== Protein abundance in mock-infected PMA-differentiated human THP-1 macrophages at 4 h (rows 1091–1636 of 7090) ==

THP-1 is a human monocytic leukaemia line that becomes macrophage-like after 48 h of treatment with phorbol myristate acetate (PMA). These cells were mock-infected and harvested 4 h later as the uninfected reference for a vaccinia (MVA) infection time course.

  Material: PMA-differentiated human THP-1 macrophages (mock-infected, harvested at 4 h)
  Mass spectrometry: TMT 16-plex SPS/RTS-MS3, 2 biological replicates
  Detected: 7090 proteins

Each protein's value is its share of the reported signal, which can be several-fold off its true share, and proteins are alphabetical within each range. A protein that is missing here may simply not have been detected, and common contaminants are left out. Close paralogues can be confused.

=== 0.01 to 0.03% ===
  AAK1
  AARS2
  ABCF1
  ACAD9
  ACO1
  ACOT9
  ACOX3
  ACSL3
  ACTR1A
  AFDN
  AFG2A
  AGK
  AGO2
  AHSA1
  AIP
  AK2
  AK3
  AMPD2
  AMPD3
  ANAPC5
  ANKFY1
  ANKHD1
  AP1B1
  APEH
  API5
  APPL1
  ARAP1
  ARF6
  ARHGAP10
  ARHGAP15
  ARHGAP27
  ARHGAP35
  ARHGEF6
  ARID1B
  ARL3
  ARMT1
  ARPC5
  ARRB1
  ARRB2
  ASH2L
  ASL
  ATP1B3
  ATP5PO
  ATP6AP1
  ATP6V0A1
  ATP6V0D1
  ATP6V1B2
  ATP6V1E1
  ATXN2L
  BAG3
  BAG6
  BASP1
  BCLAF1
  BICD2
  BMP2K
  BTAF1
  C1QBP
  CARD9
  CAST
  CBR1
  CBX3
  CBX5
  CCDC22
  CCDC88B
  CD109
  CD2AP
  CDC16
  CDC42BPB
  CDC5L
  CDC73
  CDK5
  CDK6
  CDV3
  CHD2
  CHD3
  CHMP3
  CHMP4A
  CHORDC1
  CHUK
  CLPX
  CLUH
  CMPK1
  CNOT3
  CNP
  COG2
  COG3
  COG7
  COPS2
  COX4I1
  CPNE1
  CPSF6
  CPSF7
  CREBBP
  CRELD1
  CRTAP
  CSNK2A1
  CSTB
  CSTF3
  CTR9
  CTSG
  CTTNBP2NL
  CUL2
  CUL4A
  CYB5R3
  CYFIP2
  DAB2
  DARS2
  DBNL
  DCPS
  DCTN4
  DDOST
  DDT
  DDX10
  DDX18
  DDX19B
  DDX20
  DDX23
  DDX24
  DDX60
  DFFA
  DHX16
  DHX36
  DICER1
  DIS3L2
  DNAJA1
  DNAJB1
  DNAJC11
  DNAJC8
  DNTTIP2
  DOT1L
  DPP7
  DPP9
  DRG1
  DST
  DYNLL1
  EDEM3
  EDF1
  EFL1
  EHHADH
  EIF2A
  EIF2AK2
  EIF2B1
  EIF2B4
  EIF3F
  EIF3G
  EIF4E
  ELMO1
  ELMO2
  ELP1
  EML4
  EPHX1
  EXOC1
  EXOC5
  EXOC6
  FAM3C
  FARSA
  FAT1
  FAU
  FBXO30
  FDFT1
  FERMT2
  FGD3
  FKBP15
  FLOT2
  FMNL2
  FNBP1
  FRY
  FTSJ3
  FXR1
  G3BP2
  GAA
  GALK1
  GALK2
  GALNT1
  GALNT2
  GAPVD1
  GATAD2A
  GEMIN5
  GK
  GLA
  GLYR1
  GNA13
  GNAS
  GNB1
  GNL3
  GNPDA1
  GPHN
  GPNMB
  GRHPR
  GRPEL1
  GSK3A
  GSTM1
  GTF2F2
  GTF3C1
  GTPBP1
  GTPBP4
  GYG1
  H3C1
  HDAC2
  HGS
  HMBS
  HMGA1
  HMGB2
  HMOX2
  HNRNPAB
  HPRT1
  HSD17B10
  HSF1
  HSPA4L
  IDH3A
  IDH3B
  IFI35
  IK
  ILF2
  ILKAP
  INTS1
  INTS4
  IPO9
  IRAK4
  IRF2BPL
  ITGAM
  ITPA
  ITPRID2
  IVD
  KCTD10
  KDM3B
  KPNA1
  KYAT3
  KYNU
  LACTB
  LACTB2
  LAMC1
  LAMP1
  LARP7
  LARS2
  LIMK1
  LPL
  LPXN
  LRBA
  LRRC47
  LSM2
  LSS
  LUC7L3
  LYAR
  LYN
  LYPLA2
  MACROH2A2
  MAGOHB
  MAN1A1
  MAP1B
  MAP2K2
  MAPK1
  MAPK14
  MAPKAPK2
  MAT2A
  MATK
  MCTS1
  METAP1
  MICALL1
  MIOS
  MMAA
  MPI
  MRE11
  MRPL13
  MRPS7
  MRTO4
  MTA1
  MTR
  MX2
  MYDGF
  MYO1G
  NAA35
  NAA50
  NAE1
  NAPG
  NCALD
  NCBP1
  NCF4
  NCKAP1L
  NCOA7
  NDUFA10
  NENF
  NF1
  NFKB2
  NFX1
  NIFK
  NKRF
  NOL11
  NOLC1
  NOP2
  NPLOC4
  NRP1
  NSDHL
  NT5E
  NUDT12
  NUFIP2
  NUP107
  NUP133
  NUP188
  NUP214
  NUP88
  NUTF2
  OAS3
  OGDH
  OGT
  OXCT1
  PAFAH1B1
  PCBP2
  PCCA
  PCNA
  PCNT
  PDAP1
  PDLIM7
  PDPR
  PEX19
  PFAS
  PFDN1
  PFDN5
  PFKFB3
  PGK2
  PGLS
  PGPEP1
  PGRMC2
  PHB2
  PHIP
  PI4K2A
  PIK3C3
  PIK3CD
  PIK3R4
  PIKFYVE
  PIPSL
  PIR
  PITRM1
  PKN1
  PLA2G4A
  PLAA
  PLEKHA2
  PLEKHO2
  PLIN2
  PLOD1
  PLXNA1
  PMM2
  PNKP
  PNN
  POLD1
  POLR1B
  POLR3A
  PPIE
  PPM1A
  PPM1G
  PPP1CA
  PPP1R10
  PPP2R2A
  PPP2R5D
  PPP4R1
  PPP6R3
  PRAG1
  PRKAR1A
  PRKAR2A
  PRMT5
  PRPF19
  PRPF3
  PRRC2A
  PSAT1
  PSD3
  PSIP1
  PSMB2
  PSMB7
  PSMD14
  PSMD7
  PTCD3
  PTER
  PTGES2
  PTPN7
  PUF60
  PUS1
  PXN
  PYCR2
  QKI
  QRICH1
  RAB31
  RAB5C
  RABGAP1
  RAE1
  RANBP6
  RARS2
  RASA1
  RASA2
  RASA4
  RAVER1
  RBBP7
  RBM12
  RBM19
  RBM25
  RBM27
  RBM34
  RBMX
  REPS1
  RGS1
  RHOG
  RIPK1
  RMDN1
  RMDN3
  RNASET2
  RNF20
  RPAP3
  RPL10
  RPL10L
  RPL11
  RPL26L1
  RPL27
  RPL29
  RPL30
  RPL31
  RPN2
  RPS11
  RPS24
  RPS25
  RPS26
  RPS6KA3
  RRP1B
  RSU1
  RTCA
  RXRB
  SAR1A
  SBDS
  SBF1
  SCCPDH
  SCRIB
  SDHA
  SEPTIN7
  SERPINB1
  SETX
  SH3GL1
  SH3GLB1
  SHTN1
  SKIC8
  SKP1
  SLAIN2
  SLC25A1
  SLC25A12
  SLC25A13
  SLC25A20
  SLC25A5
  SMARCA1
  SNRPA1
  SNRPD3
  SNX12
  SP100
  SRP68
  SRP9
  SRRT
  SRSF1
  SRSF3
  SRSF9
  SSRP1
  STAG2
  STAM
  STAU1
  STK24
  STK38
  STK38L
  STRN
  STT3A
  STX12
  STXBP2
  SUGT1
  SYMPK
  SYNE3
  SYNJ1
  TARDBP
  TBC1D2
  TBCD
  TBL2
  TCIRG1
  TES
  TEX264
  TFG
  TFIP11
  TGM2
  THOC1
  THOC2
  THOC5
  THUMPD1
  TKFC
  TM9SF3
  TMOD3
  TMPO
  TMX1
  TRAPPC11
  TRAPPC8
  TRIM33
  TRMT2A
  TRNT1
  TSNAX
  TTC1
  TTC27
  TTLL12
  TUBB
  TXNDC12
  TXNDC17
  TXNL4A
  TXNRD1
  TYK2
  U2AF2
  UAP1L1
  UBAP2L
  UBE2I
  UBE2L3
  UBE2O
  UBE4A
  UBR2
  UCHL5
  UFC1
  UPF2
  UPP1
  UQCRC1
  USP47
  USP5
  USP8
  UTP14A
  UTP18
  VAC14
  VAT1
  VCPIP1
  VPS11
  VPS13D
  VPS39
  WASF2
  WASHC2A
  WBP11
  WDFY3
  WDR11
  WDR12
  WDR33
  WDR43
  WDR44
  YLPM1
  YWHAB
  ZC3H11A
  ZC3H4
  ZEB2
  ZFYVE16
  ZNF622
  ZNFX1
  ZW10